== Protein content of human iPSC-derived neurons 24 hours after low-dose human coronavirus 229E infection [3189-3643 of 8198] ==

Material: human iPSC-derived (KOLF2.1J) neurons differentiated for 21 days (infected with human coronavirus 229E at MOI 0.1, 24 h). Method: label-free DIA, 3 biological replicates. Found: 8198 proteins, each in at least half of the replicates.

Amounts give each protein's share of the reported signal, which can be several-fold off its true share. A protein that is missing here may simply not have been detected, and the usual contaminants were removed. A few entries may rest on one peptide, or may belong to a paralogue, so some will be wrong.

DNA replication licensing factor MCM5 (MCM5): 24 ppm; Ankyrin repeat and KH domain-containing protein 1 (ANKHD1/ANKRD17): 24 ppm; Potassium/sodium hyperpolarization-activated cyclic nucleotide-gated channel 3 (HCN3/HCN1/HCN4): 24 ppm; DnaJ homolog subfamily C member 9 (DNAJC9): 24 ppm; Tubulin--tyrosine ligase (TTL): 24 ppm; Large ribosomal subunit protein uL14m (MRPL14): 24 ppm; Brefeldin A-inhibited guanine nucleotide-exchange protein 3 (ARFGEF3): 24 ppm; Protein YIF1B (YIF1B): 24 ppm; Large ribosomal subunit protein uL2m (MRPL2): 24 ppm; D-beta-hydroxybutyrate dehydrogenase, mitochondrial (BDH1): 24 ppm; Vesicle transport through interaction with t-SNAREs homolog 1A (VTI1A): 24 ppm; Tumor suppressor candidate 2 (TUSC2): 24 ppm; Nuclear receptor-binding protein 2 (NRBP2): 24 ppm; Elongator complex protein 3 (ELP3): 24 ppm.
Mitochondrial adenyl nucleotide antiporter SLC25A23 (SLC25A23): 24 ppm; Uroporphyrinogen-III synthase (Mgu): 24 ppm; Nuclear pore complex protein Nup88 (NUP88): 24 ppm; Transcription factor BTF3 (BTF3): 24 ppm; COP9 signalosome complex subunit 7a (COPS7A): 24 ppm; Probable serine carboxypeptidase CPVL (CPVL): 24 ppm; Peptide-N(4)-(N-acetyl-beta-glucosaminyl)asparagine amidase (NGLY1): 24 ppm; Transcription and mRNA export factor ENY2 (ENY2): 24 ppm; Opioid growth factor receptor (OGFR): 24 ppm; Testican-1 (SPOCK1): 24 ppm; SWI/SNF-related matrix-associated actin-dependent regulator of chromatin subfamily E member 1 (SMARCE1): 24 ppm; Serine/threonine-protein kinase PAK 5 (PAK5/PAK4): 24 ppm; Angiopoietin-related protein 1 (ANGPTL1/ANGPTL2): 24 ppm; EARP and GARP complex-interacting protein 1 (EIPR1): 24 ppm.
THO complex subunit 2 (THOC2): 24 ppm; Protein SCAI (SCAI): 24 ppm; N(6)-adenosine-methyltransferase non-catalytic subunit METTL14 (METTL14): 24 ppm; Hyccin 2 (HYCC2): 24 ppm; Optineurin (OPTN): 24 ppm; Non-lysosomal glucosylceramidase (GBA2): 24 ppm; Thimet oligopeptidase (THOP1): 23 ppm; Transmembrane protein 160 (TMEM160): 23 ppm; NADH dehydrogenase [ubiquinone] iron-sulfur protein 6, mitochondrial (NDUFS6): 23 ppm; eEF1A lysine and N-terminal methyltransferase (METTL13): 23 ppm; Gamma-tubulin complex component 3 (TUBGCP3): 23 ppm; Proteasome assembly chaperone 1 (PSMG1): 23 ppm; Bifunctional peptidase and (3S)-lysyl hydroxylase JMJD7 (JMJD7): 23 ppm; Amyloid beta precursor protein binding family B member 1 (APBB1): 23 ppm.
Protocadherin alpha-2 (PCDHA2/PCDHA5): 23 ppm; 1-phosphatidylinositol 4,5-bisphosphate phosphodiesterase beta-4 (PLCB4): 23 ppm; Palmitoyl thioesterase CPT1C (CPT1C): 23 ppm; CAP-Gly domain-containing linker protein 3 (CLIP3): 23 ppm; Hepatocyte growth factor receptor (MET): 23 ppm; Sorting nexin-24 (SNX24/SNX22): 23 ppm; Glycine dehydrogenase (decarboxylating), mitochondrial (GLDC): 23 ppm; Dystrobrevin alpha (DTNA): 23 ppm; N-alpha-acetyltransferase 25, NatB auxiliary subunit (NAA25): 23 ppm; Leucine-rich repeat-containing protein 4 (LRRC4): 23 ppm; Actin-binding LIM protein 2 (ABLIM2): 23 ppm; Prostaglandin F2 receptor negative regulator (PTGFRN): 23 ppm; Fructose-2,6-bisphosphatase TIGAR (TIGAR): 23 ppm; Vam6/Vps39-like protein (VPS39): 23 ppm.
Ethanolaminephosphotransferase 1 (SELENOI): 23 ppm; LEM domain-containing protein 2 (LEMD2): 23 ppm; Receptor-type tyrosine-protein phosphatase O (PTPRO): 23 ppm; Gastrotropin (FABP6): 23 ppm; Renin receptor (ATP6AP2): 23 ppm; Thiopurine S-methyltransferase (TPMT): 23 ppm; Large ribosomal subunit protein mL48 (MRPL48): 23 ppm; Lysophospholipid acyltransferase 5 (LPCAT3): 23 ppm; Xyloside xylosyltransferase 1 (XXYLT1): 23 ppm; Phosphatase and actin regulator 4 (PHACTR4): 23 ppm; Protein MAL2 (MAL2): 23 ppm; Procollagen galactosyltransferase 1 (COLGALT1): 23 ppm; Catechol O-methyltransferase domain-containing protein 1 (COMTD1): 23 ppm; Cleavage stimulation factor subunit 1 (CSTF1): 23 ppm.
Clathrin light chain B (CLTB): 23 ppm; DNA damage-binding protein 2 (DDB2): 23 ppm; Unconventional myosin-VI (MYO6): 23 ppm; Ephrin type-A receptor 6 (EPHA6/EPHA5/EPHA3): 23 ppm; FHF complex subunit HOOK interacting protein 2A (FHIP2A): 23 ppm; Bifunctional UDP-N-acetylglucosamine 2-epimerase/N-acetylmannosamine kinase (GNE): 23 ppm; Acyl-coenzyme A diphosphatase FITM2 (FITM2): 23 ppm; Glycerophosphodiester phosphodiesterase 1 (GDE1): 23 ppm; RAB7A-interacting MON1-CCZ1 complex subunit 1 (RIMOC1): 23 ppm; Retinol dehydrogenase 14 (RDH14): 23 ppm; Protein phosphatase 1 regulatory subunit 12A (PPP1R12A): 23 ppm; Dedicator of cytokinesis protein 4 (DOCK4): 23 ppm; Transmembrane protein 87A (TMEM87A): 23 ppm; ERC protein 2 (ERC2): 23 ppm.
Necdin (NDN): 23 ppm; Syntaxin-5 (STX5): 23 ppm; Threonine--tRNA ligase, mitochondrial (TARS2): 23 ppm; Nuclear pore complex protein Nup85 (NUP85): 23 ppm; ER membrane protein complex subunit 6 (EMC6): 23 ppm; Opioid-binding protein/cell adhesion molecule (OPCML): 23 ppm; Nucleoporin Nup43 (NUP43): 23 ppm; Cyclin-dependent kinase 11B (CDK11B/CDK11A): 23 ppm; Small ribosomal subunit protein uS15m (MRPS15): 23 ppm; Proteasome activator complex subunit 4 (PSME4): 23 ppm; 2-oxoglutarate dehydrogenase-like, mitochondrial (OGDHL): 23 ppm; Probable E3 ubiquitin-protein ligase HERC1 (HERC1): 23 ppm; Ribosomal protein S6 kinase alpha-1 (RPS6KA1): 23 ppm; Retinol dehydrogenase 13 (RDH13): 23 ppm.
Transmembrane protein 201 (TMEM201): 23 ppm; Protein FAM50A (FAM50A): 23 ppm; Protein argonaute-1 (AGO1): 23 ppm; Serine/threonine-protein kinase PAK 4 (PAK4): 23 ppm; Solute carrier family 12 member 6 (SLC12A6): 23 ppm; Capping protein, Arp2/3 and myosin-I linker protein 3 (CARMIL3): 23 ppm; WD repeat domain phosphoinositide-interacting protein 4 (WDR45): 23 ppm; Copper transport protein ATOX1 (ATOX1): 23 ppm; F-box/LRR-repeat protein 15 (FBXL15): 23 ppm; RIMS-binding protein 2 (RIMBP2): 23 ppm; E3 ubiquitin-protein ligase MYCBP2 (MYCBP2): 23 ppm; H(+)/Cl(-) exchange transporter 4 (CLCN4): 23 ppm; RNA-binding protein 10 (RBM10/RBM5): 23 ppm; Extended synaptotagmin-2 (ESYT2): 23 ppm.
MAP kinase-activated protein kinase 5 (MAPKAPK5): 23 ppm; Caskin-1 (CASKIN1): 23 ppm; Integrin alpha-3 (ITGA3): 23 ppm; Activating signal cointegrator 1 complex subunit 3 (ASCC3): 23 ppm; Maspardin (SPG21): 22 ppm; Mitochondrial import inner membrane translocase subunit Tim22 (TIMM22): 22 ppm; Serine/threonine-protein kinase mTOR (MTOR): 22 ppm; General transcription factor 3C polypeptide 1 (GTF3C1): 22 ppm; Phosphomannomutase 2 (PMM2): 22 ppm; Formin-binding protein 1 (FNBP1): 22 ppm; ADP-ribosylation factor-like protein 4C (ARL4C): 22 ppm; UBX domain-containing protein 4 (UBXN4): 22 ppm; Pleiotropic regulator 1 (PLRG1): 22 ppm; Coiled-coil domain-containing protein 43 (CCDC43): 22 ppm.
Regulatory-associated protein of mTOR (RPTOR): 22 ppm; Large ribosomal subunit protein mL66 (MRPS18A): 22 ppm; Sister chromatid cohesion protein PDS5 homolog B (PDS5B): 22 ppm; Cytosolic 5'-nucleotidase 3A (NT5C3A): 22 ppm; Golgi-specific brefeldin A-resistance guanine nucleotide exchange factor 1 (GBF1): 22 ppm; Pleckstrin homology domain-containing family A member 8 (PLEKHA8): 22 ppm; Transmembrane protein 198 (TMEM198): 22 ppm; AT-rich interactive domain-containing protein 1B (ARID1B): 22 ppm; Type 1 phosphatidylinositol 4,5-bisphosphate 4-phosphatase (PIP4P1): 22 ppm; ADP-ribose glycohydrolase MACROD2 (MACROD2): 22 ppm; Alpha-1,3/1,6-mannosyltransferase ALG2 (ALG2): 22 ppm; Protein-lysine N-trimethyltransferase SMYD5 (SMYD5): 22 ppm; HCLS1-associated protein X-1 (HAX1): 22 ppm; RNA-binding protein 5 (RBM5): 22 ppm.
Autophagy-related protein 2 homolog B (ATG2B): 22 ppm; Leucine-rich repeat and calponin homology domain-containing protein 2 (LRCH2): 22 ppm; Synergin gamma (SYNRG): 22 ppm; GTP cyclohydrolase 1 (GCH1): 22 ppm; Heme-binding protein 2 (HEBP2): 22 ppm; Plasma membrane calcium-transporting ATPase 3 (ATP2B3): 22 ppm; NAD-dependent protein deacetylase sirtuin-3, mitochondrial (SIRT3): 22 ppm; Protein O-mannose kinase (POMK): 22 ppm; Zinc finger protein 579 (ZNF579): 22 ppm; Cleavage and polyadenylation specificity factor subunit 2 (CPSF2): 22 ppm; Selenoprotein W (SELENOW): 22 ppm; ATP-dependent RNA helicase DHX29 (DHX29): 22 ppm; Semaphorin-7A (SEMA7A): 22 ppm; Vacuolar-sorting protein SNF8 (SNF8): 22 ppm.
Ras-related protein Rab-24 (RAB24): 22 ppm; Son of sevenless homolog 2 (SOS2/SOS1): 22 ppm; UDP-N-acetylhexosamine pyrophosphorylase (UAP1): 22 ppm; TSC22 domain family protein 2 (TSC22D2): 22 ppm; DmX-like protein 1 (DMXL1): 22 ppm; Dehydrogenase/reductase SDR family member 7B (DHRS7B): 22 ppm; Protein transport protein Sec61 subunit gamma (SEC61G): 22 ppm; ATP-dependent zinc metalloprotease YME1L1 (YME1L1): 22 ppm; Serine palmitoyltransferase 1 (SPTLC1): 22 ppm; Neuronal calcium sensor 1 (NCS1): 22 ppm; Ubiquitin-conjugating enzyme E2 R2 (UBE2R2/CDC34): 22 ppm; Zinc finger CCCH domain-containing protein 7B (ZC3H7B): 22 ppm; Leucyl-cystinyl aminopeptidase (LNPEP): 22 ppm; Transcriptional regulator ATRX (ATRX): 22 ppm.
Protein SCO1 homolog, mitochondrial (SCO1): 22 ppm; Activin receptor type-2A (ACVR2A/ACVR2B): 22 ppm; Beta-hexosaminidase subunit beta (HEXB): 22 ppm; Ankyrin repeat domain-containing protein 50 (ANKRD50): 22 ppm; Serine/threonine-protein kinase 38 (STK38): 22 ppm; Bifunctional arginine demethylase and lysyl-hydroxylase JMJD6 (JMJD6): 22 ppm; Ubiquitin conjugation factor E4 A (UBE4A): 22 ppm; tRNA (34-2'-O)-methyltransferase regulator WDR6 (WDR6): 22 ppm; Protein Hikeshi (HIKESHI): 22 ppm; Protein bassoon (BSN): 22 ppm; Ribosome biogenesis regulatory protein homolog (RRS1): 22 ppm; Nondiscriminating glutamyl-tRNA synthetase EARS2, mitochondrial (EARS2): 22 ppm; SH3 domain-binding protein 4 (SH3BP4): 22 ppm; Vesicle transport protein SEC20 (BNIP1): 22 ppm.
Alsin (ALS2): 22 ppm; MOB kinase activator 3A (MOB3A): 22 ppm; Stathmin-4 (STMN4): 22 ppm; Rab-like protein 2A (RABL2A/RABL2B): 22 ppm; Transmembrane protein 41B (TMEM41B): 22 ppm; Methylthioribulose-1-phosphate dehydratase (APIP): 22 ppm; GPI-anchor transamidase component PIGT (PIGT): 22 ppm; Mitochondrial pyruvate carrier 1 (MPC1): 22 ppm; A-kinase anchor protein 9 (AKAP9): 22 ppm; Nitric oxide synthase-interacting protein (NOSIP): 22 ppm; Ubiquitin carboxyl-terminal hydrolase 36 (USP36): 22 ppm; Regulator of G-protein signaling 12 (RGS12): 22 ppm; GDP-fucose protein O-fucosyltransferase 1 (POFUT1): 22 ppm; Myb-binding protein 1A (MYBBP1A): 22 ppm.
Androgen-induced gene 1 protein (AIG1): 22 ppm; Glycogenin-2 (GYG2): 22 ppm; S phase cyclin A-associated protein in the endoplasmic reticulum (SCAPER): 22 ppm; Zyxin (ZYX): 21 ppm; 1-acyl-sn-glycerol-3-phosphate acyltransferase epsilon (AGPAT5): 21 ppm; Negative elongation factor C/D (NELFCD): 21 ppm; Nuclear inhibitor of protein phosphatase 1 (PPP1R8): 21 ppm; Cadherin-13 (CDH13): 21 ppm; Putative ATP-dependent RNA helicase DHX57 (DHX57): 21 ppm; Long-chain-fatty-acid--CoA ligase 6 (ACSL6): 21 ppm; Cytochrome c oxidase subunit 8A, mitochondrial (COX8A): 21 ppm; AT-rich interactive domain-containing protein 1A (ARID1A): 21 ppm; Transmembrane protein 245 (TMEM245): 21 ppm; EH domain-binding protein 1 (EHBP1): 21 ppm.
Signal-regulatory protein beta-1 isoform 3 (SIRPB1/SIRPA): 21 ppm; COMM domain-containing protein 5 (COMMD5): 21 ppm; Tetratricopeptide repeat protein 28 (TTC28): 21 ppm; Rab GTPase-activating protein 1-like (RABGAP1L): 21 ppm; Patatin-like phospholipase domain-containing protein 6 (PNPLA6): 21 ppm; DNA (cytosine-5)-methyltransferase 3A (DNMT3A): 21 ppm; Tectonin beta-propeller repeat-containing protein 1 (TECPR1): 21 ppm; Protein AF1q (MLLT11): 21 ppm; Bifunctional coenzyme A synthase (COASY): 21 ppm; Teneurin-2 (TENM2): 21 ppm; Protein CREG1 (CREG1): 21 ppm; Egl nine homolog 1 (EGLN1): 21 ppm; Nuclear cap-binding protein subunit 3 (NCBP3): 21 ppm; Immunoglobulin superfamily member 8 (IGSF8): 21 ppm.
Signal transducer and activator of transcription 3 (STAT3): 21 ppm; Metallophosphoesterase MPPED2 (MPPED2): 21 ppm; Conserved oligomeric Golgi complex subunit 2 (COG2): 21 ppm; SLC35A4 upstream open reading frame protein (SLC35A4): 21 ppm; YTH domain-containing protein 1 (YTHDC1): 21 ppm; Phosphatidylserine synthase 2 (PTDSS2): 21 ppm; tRNA endonuclease ANKZF1 (ANKZF1): 21 ppm; Tyrosine-protein phosphatase non-receptor type 12 (PTPN12): 21 ppm; Arpin (ARPIN): 21 ppm; RAF proto-oncogene serine/threonine-protein kinase (RAF1): 21 ppm; Intraflagellar transport protein 25 homolog (IFT25): 21 ppm; Claudin domain-containing protein 1 (CLDND1): 21 ppm; Ran-binding protein 3 (RANBP3): 21 ppm; Sigma non-opioid intracellular receptor 1 (SIGMAR1): 21 ppm.
Protein PRRC2B (PRRC2B): 21 ppm; Protein PRRC1 (PRRC1): 21 ppm; sn-1-specific diacylglycerol lipase ABHD11 (ABHD11): 21 ppm; Golgi SNAP receptor complex member 2 (GOSR2): 21 ppm; Zinc finger protein-like 1 (ZFPL1): 21 ppm; Bystin (BYSL): 21 ppm; RUN and FYVE domain-containing protein 1 (RUFY1): 21 ppm; Calcium homeostasis endoplasmic reticulum protein (CHERP): 21 ppm; Uracil-DNA glycosylase (UNG): 21 ppm; SAFB-like transcription modulator (SLTM): 21 ppm; Protein MON2 homolog (MON2): 21 ppm; Zinc finger ZZ-type and EF-hand domain-containing protein 1 (ZZEF1): 21 ppm; Lysosomal protective protein (CTSA): 21 ppm; Melanoma-associated antigen D4 (MAGED4): 21 ppm.
Prostaglandin reductase 3 (PTGR3): 21 ppm; TBC1 domain family member 15 (TBC1D15): 21 ppm; Ferry endosomal RAB5 effector complex subunit 3 (FERRY3): 21 ppm; ER membrane protein complex subunit 8 (EMC8): 21 ppm; Golgin subfamily A member 3 (GOLGA3): 21 ppm; DNA replication licensing factor MCM3 (MCM3): 21 ppm; MAP7 domain-containing protein 3 (MAP7D3): 21 ppm; Cullin-associated NEDD8-dissociated protein 2 (CAND2): 21 ppm; 7-methylguanosine phosphate-specific 5'-nucleotidase (NT5C3B): 21 ppm; Kinesin-like protein KIF1B (KIF1B): 21 ppm; Guanine nucleotide-binding protein subunit beta-5 (GNB5): 21 ppm; Mannose-6-phosphate isomerase (MPI): 21 ppm; Kazrin (KAZN): 21 ppm; E3 ubiquitin-protein ligase RING2 (RNF2): 21 ppm.
Regulator of nonsense transcripts 3B (UPF3B): 21 ppm; Aldehyde dehydrogenase family 16 member A1 (ALDH16A1): 21 ppm; Semaphorin-3D (SEMA3D): 21 ppm; Phosphatidylinositol 4,5-bisphosphate 3-kinase catalytic subunit alpha isoform (PIK3CA): 21 ppm; ATP-binding cassette sub-family D member 3 (ABCD3): 21 ppm; LETM1 domain-containing protein 1 (LETMD1): 21 ppm; Exosome complex component 10 (EXOSC10): 21 ppm; Biotin--protein ligase (HLCS): 21 ppm; Rho GTPase-activating protein 39 (ARHGAP39): 21 ppm; RAS guanyl-releasing protein 2 (RASGRP2): 21 ppm; Inactive C-alpha-formylglycine-generating enzyme 2 (SUMF2): 21 ppm; Ceramide synthase (TLCD3B): 21 ppm; Actin-related protein 2/3 complex subunit 1B (ARPC1B): 21 ppm; Transgelin-2 (TAGLN2): 21 ppm.
Activating signal cointegrator 1 complex subunit 2 (ASCC2): 21 ppm; Peptidyl-prolyl cis-trans isomerase-like 4 (PPIL4): 21 ppm; Brefeldin A-inhibited guanine nucleotide-exchange protein 2 (ARFGEF2): 21 ppm; Phosducin-like protein 3 (PDCL3): 21 ppm; RAC-gamma serine/threonine-protein kinase (AKT3): 21 ppm; Transcriptional regulator QRICH1 (QRICH1): 21 ppm; Protein unc-119 homolog A (UNC119): 21 ppm; Oligoribonuclease, mitochondrial (REXO2): 21 ppm; Solute carrier family 23 member 2 (SLC23A2): 21 ppm; Echinoderm microtubule-associated protein-like 6 (EML6): 21 ppm; Dimethyladenosine transferase 1, mitochondrial (TFB1M): 21 ppm; Poliovirus receptor (PVR): 21 ppm; 6-phosphofructo-2-kinase/fructose-2,6-bisphosphatase 4 (PFKFB4): 21 ppm; Proteasomal ATPase-associated factor 1 (PAAF1): 21 ppm.
Zinc finger protein ubi-d4 (DPF2/DPF1/KAT6B/…): 21 ppm; Nuclear pore complex protein Nup214 (NUP214): 21 ppm; Ceramide transfer protein (CERT1): 21 ppm; Iron-sulfur cluster transfer protein NUBPL (NUBPL): 21 ppm; Short coiled-coil protein (SCOC): 21 ppm; Ubiquitin carboxyl-terminal hydrolase 8 (USP8): 21 ppm; Signal-induced proliferation-associated 1-like protein 2 (SIPA1L2): 21 ppm; Gigaxonin (GAN): 21 ppm; Membrane-associated guanylate kinase, WW and PDZ domain-containing protein 2 (MAGI2): 20 ppm; DNA replication licensing factor MCM7 (MCM7): 20 ppm; Synaptic vesicle glycoprotein 2B (SV2B): 20 ppm; Nuclear pore complex protein Nup133 (NUP133): 20 ppm; Tetratricopeptide repeat protein 7B (TTC7B): 20 ppm; Protocadherin Fat 3 (FAT3): 20 ppm.
Negative elongation factor E (NELFE): 20 ppm; Multifunctional procollagen lysine hydroxylase and glycosyltransferase LH3 (PLOD3): 20 ppm; Phosphomannomutase 1 (PMM1): 20 ppm; DNA polymerase beta (POLB): 20 ppm; Pleckstrin homology domain-containing family A member 1 (PLEKHA1): 20 ppm; Nuclear pore complex protein Nup50 (NUP50): 20 ppm; Man(5)GlcNAc(2)-PP-dolichol translocation protein RFT1 (RFT1): 20 ppm; Cadherin EGF LAG seven-pass G-type receptor 3 (CELSR3): 20 ppm; Gem-associated protein 5 (GEMIN5): 20 ppm; BRISC complex subunit Abraxas 2 (ABRAXAS2): 20 ppm; Band 4.1-like protein 2 (EPB41L2): 20 ppm; Matrix metalloproteinase-15 (MMP15): 20 ppm; Cell division cycle protein 23 homolog (CDC23): 20 ppm; Very long chain fatty acid elongase 4 (ELOVL4): 20 ppm.
Netrin-G2 (NTNG2): 20 ppm; Protein MEMO1 (MEMO1): 20 ppm; Clavesin-1 (CLVS1): 20 ppm; RNA-binding protein 15 (RBM15): 20 ppm; Vacuolar protein sorting-associated protein 41 homolog (VPS41): 20 ppm; Translin-associated protein X (TSNAX): 20 ppm; Ganglioside GM2 activator (GM2A): 20 ppm; Amyloid beta precursor like protein 1 (APLP1): 20 ppm; Ethylmalonyl-CoA decarboxylase (ECHDC1): 20 ppm; Voltage-gated monoatomic cation channel TMEM109 (TMEM109): 20 ppm; Zinc finger CCCH domain-containing protein 4 (ZC3H4): 20 ppm; Rho GTPase-activating protein 32 (ARHGAP32): 20 ppm; Serine beta-lactamase-like protein LACTB, mitochondrial (LACTB): 20 ppm; ATP-binding cassette sub-family D member 1 (ABCD1): 20 ppm.
Coiled-coil domain-containing protein 127 (CCDC127): 20 ppm; V-type proton ATPase subunit F (ATP6V1F): 20 ppm; Centromere/kinetochore protein zw10 homolog (ZW10): 20 ppm; Anosmin-1 (ANOS1): 20 ppm; Adhesion G protein-coupled receptor L1 (ADGRL1): 20 ppm; Pantothenate kinase 1 (PANK1): 20 ppm; Calsyntenin-3 (CLSTN3): 20 ppm; WAS protein family homolog 6 (WASH6P/WASH4P/WASH2P/…): 20 ppm; Bromodomain-containing protein 3 (BRD3): 20 ppm; Glycine amidinotransferase, mitochondrial (GATM): 20 ppm; Mitogen-activated protein kinase 9 (MAPK9): 20 ppm; Sphingomyelin phosphodiesterase 3 (SMPD3): 20 ppm; Torsin-1A (TOR1A): 20 ppm; COMM domain-containing protein 2 (COMMD2): 20 ppm.
Reticulophagy regulator 2 (RETREG2): 20 ppm; Protein FAM98A (FAM98A): 20 ppm; Cytochrome c oxidase assembly factor 3 homolog, mitochondrial (COA3): 20 ppm; SHC-transforming protein 3 (SHC3): 20 ppm; E3 ubiquitin ligase RNF157 (RNF157/MGRN1): 20 ppm; ER membrane protein complex subunit 4 (EMC4): 20 ppm; Symplekin (SYMPK): 20 ppm; Protein FRG1 (FRG1): 20 ppm; Argininosuccinate lyase (ASL): 20 ppm; Protein FAM171B (FAM171B): 20 ppm; Guanine nucleotide exchange factor VAV2 (VAV2): 20 ppm; Kin of IRRE-like protein 3 (KIRREL3): 20 ppm; Filamin-B (FLNB): 20 ppm; Glucose-fructose oxidoreductase domain-containing protein 2 (GFOD2): 20 ppm.
Chromogranin-A (CHGA): 20 ppm; Nonsense-mediated mRNA decay factor SMG8 (SMG8): 20 ppm; Lipase maturation factor 1 (LMF1): 20 ppm; NAD kinase 2, mitochondrial (NADK2): 20 ppm; FAD-dependent oxidoreductase domain-containing protein 1 (FOXRED1): 20 ppm; Cyclin-dependent kinase 9 (CDK9): 20 ppm; Oxysterol-binding protein-related protein 1 (OSBPL1A): 20 ppm; Aspartyl/asparaginyl beta-hydroxylase (ASPH): 20 ppm; CAP-Gly domain-containing linker protein 1 (CLIP1): 20 ppm; DNA-directed RNA polymerases I, II, and III subunit RPABC3 (POLR2H): 20 ppm; Desmin (DES): 20 ppm; Beta-1,3-galactosyltransferase 6 (B3GALT6): 20 ppm; Nucleoporin Nup37 (NUP37): 20 ppm; Set1/Ash2 histone methyltransferase complex subunit ASH2 (ASH2L): 20 ppm.
ADP-ribosylation factor-like protein 10 (ARL10): 20 ppm; ATP-binding cassette sub-family B member 10, mitochondrial (ABCB10): 20 ppm; 1-phosphatidylinositol 4,5-bisphosphate phosphodiesterase beta-3 (PLCB3): 20 ppm; N(6)-adenosine-methyltransferase catalytic subunit METTL3 (METTL3): 20 ppm; Crooked neck-like protein 1 (CRNKL1): 20 ppm; Oxysterol-binding protein-related protein 5 (OSBPL5): 20 ppm; Repulsive guidance molecule A (RGMA): 20 ppm; Anaphase-promoting complex subunit 4 (ANAPC4): 20 ppm; Iron-sulfur cluster assembly 1 homolog, mitochondrial (ISCA1): 20 ppm; Mitochondrial import inner membrane translocase subunit Tim17-B (TIMM17B): 20 ppm; Phagosome assembly factor 1 (PHAF1): 20 ppm; Serine/threonine-protein kinase WNK3 (WNK3): 19 ppm; Kynurenine--oxoglutarate transaminase 1 (KYAT1): 19 ppm; Serine/arginine repetitive matrix protein 1 (SRRM1): 19 ppm.
Beta-1,4 N-acetylgalactosaminyltransferase 1 (B4GALNT1): 19 ppm; Protein Hook homolog 3 (HOOK3): 19 ppm; VPS35 endosomal protein-sorting factor-like (VPS35L): 19 ppm; Monoacylglycerol lipase ABHD6 (ABHD6): 19 ppm; Esterase OVCA2 (OVCA2): 19 ppm; Mitochondrial dicarboxylate carrier (SLC25A10): 19 ppm; Trafficking protein particle complex subunit 11 (TRAPPC11): 19 ppm; Formin-2 (FMN2): 19 ppm; Synaptic vesicle glycoprotein 2C (SV2C): 19 ppm; E3 ubiquitin-protein ligase RBX1 (RBX1): 19 ppm; Serine/threonine-protein phosphatase 6 regulatory subunit 1 (PPP6R1): 19 ppm; WD repeat-containing protein 11 (WDR11): 19 ppm; General transcription factor 3C polypeptide 5 (GTF3C5): 19 ppm; Beta-secretase 1 (BACE1): 19 ppm.
Peptidyl-glycine alpha-amidating monooxygenase (PAM): 19 ppm; Importin-13 (IPO13): 19 ppm; mRNA-decapping enzyme 1A (DCP1A): 19 ppm; Cyclin-dependent kinase 16 (CDK16): 19 ppm; Midasin (MDN1): 19 ppm; STARD3 N-terminal-like protein (STARD3NL): 19 ppm; Methyl-CpG-binding domain protein 3 (MBD3): 19 ppm; Acyl-CoA (8-3)-desaturase (FADS1): 19 ppm; 5'-deoxynucleotidase HDDC2 (HDDC2): 19 ppm; Guanine nucleotide-binding protein-like 3 (GNL3): 19 ppm; All-trans-retinol 13,14-reductase (RETSAT): 19 ppm; Protein Aster-A (GRAMD1A): 19 ppm; LON peptidase N-terminal domain and RING finger protein 2 (LONRF2): 19 ppm; CDKN2A-interacting protein (CDKN2AIP): 19 ppm.
Adenylosuccinate synthetase isozyme 1 (ADSS1): 19 ppm; POU domain, class 3, transcription factor 2 (POU3F2): 19 ppm; Astrotactin-1 (ASTN1): 19 ppm; Methylcrotonoyl-CoA carboxylase subunit alpha, mitochondrial (MCCC1): 19 ppm; DNA replication licensing factor MCM4 (MCM4): 19 ppm; Protein transport protein Sec16A (SEC16A): 19 ppm; Bromodomain-containing protein 4 (BRD4): 19 ppm; Protein LZIC (LZIC): 19 ppm; Hamartin (TSC1): 19 ppm; Transcription elongation factor A protein-like 5 (TCEAL5/TCEAL3): 19 ppm; Proteasome assembly chaperone 2 (PSMG2): 19 ppm; Liprin-alpha-1 (PPFIA1): 19 ppm; Iduronate 2-sulfatase (IDS): 19 ppm; Solute carrier family 25 member 36 (SLC25A36): 19 ppm.
Pseudouridylate synthase TRUB1 (TRUB1): 19 ppm; Alpha-galactosidase A (GLA): 19 ppm; Pseudouridylate synthase 1 homolog (PUS1): 19 ppm; Echinoderm microtubule-associated protein-like 5 (EML5): 19 ppm; FUN14 domain-containing protein 2 (FUNDC2): 19 ppm; Anaphase-promoting complex subunit 7 (ANAPC7): 19 ppm; SAP30-binding protein (SAP30BP): 19 ppm; Polypeptide N-acetylgalactosaminyltransferase 16 (GALNT16): 19 ppm; Rho GTPase-activating protein 12 (ARHGAP12): 19 ppm; Pre-mRNA-splicing factor RBM22 (RBM22): 19 ppm; Stabilizer of axonemal microtubules 2 (SAXO2): 19 ppm; Rabenosyn-5 (RBSN): 19 ppm; Translation initiation factor IF-2, mitochondrial (MTIF2): 19 ppm; DNA repair protein RAD50 (RAD50): 19 ppm.
Slit homolog 1 protein (SLIT1): 19 ppm; Guanine nucleotide-binding protein G(olf) subunit alpha (GNAL): 19 ppm; Trafficking protein particle complex subunit 10 (TRAPPC10): 19 ppm; Non-homologous end-joining factor 1 (NHEJ1): 19 ppm; Pleckstrin homology domain-containing family A member 6 (PLEKHA6): 19 ppm; Receptor-type tyrosine-protein phosphatase delta (PTPRD): 19 ppm; Cysteine desulfurase (NFS1): 19 ppm.